# N-formylglutamate deformylase (hutG), Pseudomonas aeruginosa

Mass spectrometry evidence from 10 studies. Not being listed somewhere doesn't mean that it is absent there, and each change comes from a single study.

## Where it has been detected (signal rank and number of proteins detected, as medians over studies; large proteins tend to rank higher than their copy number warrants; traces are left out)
* pellicle biofilm | #620 of 1800 (1 study)
* cultured cells | #1200 of 2900 (10 studies, middle half 970 to 1300)

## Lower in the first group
* nutrient-replete growth vs 48 h nitrogen starvation [Pseudomonas aeruginosa UCBPP-PA14 cells in MOPS minimal medium]: 3.1-fold (n=4)